## Lipids of retina from lean db/m control mice, negative-ion LC-MS

Retinas were collected from db/m mice, the lean heterozygous controls for the leptin receptor-deficient db/db model of obesity and type 2 diabetes, which develops retinopathy-like damage. Lipid extracts were analysed by reversed-phase LC-MS in negative ion mode.

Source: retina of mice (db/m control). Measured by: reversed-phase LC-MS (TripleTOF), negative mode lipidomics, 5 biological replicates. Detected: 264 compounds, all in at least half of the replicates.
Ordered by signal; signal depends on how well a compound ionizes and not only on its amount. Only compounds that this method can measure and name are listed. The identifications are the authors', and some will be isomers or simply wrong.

1. FA 16:0
2. FA 18:0
3. PE 40:6
4. Arachidonic acid
5. PE 38:6
6. FA 18:1
7. PE 44:12
8. PE P-38:6
9. PE P-36:4
10. PS 40:6
11. PE P-40:6
12. PE P-38:4
13. PE 38:4
14. PC 32:0
15. PC 34:1
16. PE 40:5
17. PE P-38:5
18. PE P-40:4
19. PS 44:12
20. PI 34:1
21. PI 38:4
22. FA 20:0
23. PC 38:6
24. PS 42:5
25. PC 36:1
26. PC 40:6
27. PE 38:5
28. PS 38:4
29. PE 42:9
30. PE P-40:5
31. FA 18:2
32. PE 40:7
33. PC 44:12
34. PC 40:9
35. PS 44:11
36. PC 38:5
37. PG 34:1
38. PE 36:1
39. PS 40:5
40. PI 36:4
41. PG 38:4
42. FA 22:1
43. PE P-36:3
44. PI 38:5
45. FA 22:0
46. FA 24:0
47. PE 36:4
48. PE P-34:0
49. PG 36:0
50. PC 38:4
51. PE 40:4
52. PI 40:7
53. PS 38:3
54. PC 36:4
55. PC 32:1
56. CL 78:5
57. PE P-38:3
58. CL 74:7
59. PC 36:2
60. PE 42:8
61. PA 40:5
62. PE 38:3
63. LPE 22:6
64. PE 40:8
65. PG 36:2
66. PI 38:6
67. PC 34:2
68. PI 38:3
69. PS 36:1
70. PE P-34:1
71. PE 42:10
72. PC 40:5
73. CL 82:15
74. PE 44:10
75. FA 20:2
76. PC 40:7
77. PC 36:3
78. PE P-42:6
79. PE P-36:5
80. PC 30:0
81. PI 40:6
82. PC 44:11
83. LPE 18:0
84. FA 20:1
85. PS 40:4
86. PE 39:6
87. PE 36:2
88. PG 44:12
89. CL 74:5
90. PS 42:6
91. PG 36:1
92. PA 40:4
93. CL 74:9
94. PG 36:4
95. PE 36:5
96. PE 36:3
97. PE P-42:5
98. PS 35:1
99. PS 38:5
100. PC 38:3
101. PE P-34:2
102. PI 36:3
103. PA 40:6
104. CL 78:4
105. PE 42:11
106. PC 40:8
107. PC 36:0
108. PI 36:1
109. PE P-32:0
110. PE 36:0
111. PE 42:6
112. PC 42:10
113. PC 37:6
114. PS 46:10
115. PC 38:2
116. PC 38:1
117. PE 38:7
118. PE 34:2
119. PC 42:11
120. PE P-42:4
121. PC 36:5
122. FA 24:1
123. PE 32:0
124. PE 38:2
125. CL 82:5
126. PC 33:1
127. PG 38:6
128. LPE 20:4
129. PE 42:7
130. CL 78:13
131. PS 40:7
132. PE 40:9
133. PG 44:11
134. PE P-38:2
135. PS 38:2
136. PC 38:7
137. PE 37:5
138. PE 40:3
139. PE 41:6
140. PG 32:0
141. CL 82:17
142. PC 35:1
143. CL 86:13
144. LPE 16:0
145. PC 31:0
146. PG 36:3
147. PC 34:3
148. PI 40:5
149. PI 34:2
150. PS 34:1
151. PC 33:0
152. PE 38:1
153. PE 39:7
154. PS 38:6
155. CL 72:7
156. FA 22:3
157. PG 40:6
158. PC 39:6
159. PC 40:4
160. CL 72:5
161. CL 78:1
162. PC 36:6
163. PS 36:4
164. CL 80:13
165. FA 22:2
166. PE 30:0
167. PC 35:0
168. PC 42:6
169. PC 37:1
170. PC 29:0
171. PE 36:6
172. PC 42:9
173. PC 32:2
174. PE P-32:1
175. PS 42:10
176. CL 74:8
177. PS 38:1
178. PS 36:3
179. CL 72:6
180. CL 74:11
181. PE 32:1
182. PG 33:0
183. PS 40:8
184. PG 34:2
185. PC 41:6
186. CL 72:8
187. PE 37:4
188. PE P-40:2
189. PC 42:5
190. PE 34:3
191. PC 30:1
192. CL 66:1
193. PG 40:7
194. PC 38:8
195. PC 33:2
196. PC 24:6
197. LPE 22:5
198. PI 36:2
199. PA 39:2
200. PC 28:0
201. PC 37:5
202. CL 70:5
203. CL 76:7
204. PC 35:2
205. CL 74:3
206. CL 76:11
207. PE 44:4
208. PC 35:4
209. PA 35:1
210. PC 35:3
211. PS 40:3
212. FA 24:2
213. PC 37:4
214. PC 40:3
215. PE 35:1
216. CL 80:7
217. PE 35:4
218. PE 42:3
219. PC 39:7
220. CL 72:1
221. PG 40:8
222. LPE 22:4
223. PC 42:4
224. CL 76:12
225. LPE 20:3
226. PE 34:4
227. PS 34:2
228. PG 42:9
229. LPE 18:2
230. PE 35:2
231. PA 36:2
232. PA 38:2
233. PE 33:1
234. PE 35:3
235. PC 40:0
236. PS 36:5
237. PS 39:1
238. PC 46:5
239. FA 24:3
240. CL 70:7
241. PA 34:1
242. PA 38:3
243. PE 33:2
244. PE 37:1
245. PA 39:0
246. PE 32:2
247. PE 44:3
248. CL 68:1
249. PC 44:5
250. LPE 20:5
251. PE 44:2
252. PC 31:1
253. PA 44:1
254. CL 66:3
255. PA 42:1
256. PE 39:1
257. PC 46:4
258. LPE 16:1
259. PE P-42:1
260. LPE 24:0
261. CL 70:1
262. PE 34:1
263. LPE 20:1
264. PC 46:1

Docosahexaenoate-rich species such as PE 40:6, PS 40:6 and the very polyunsaturated PE 44:12, PS 44:12 and PC 44:12 stand out. Molecules carrying two DHA chains are a hallmark of photoreceptor outer segment membranes.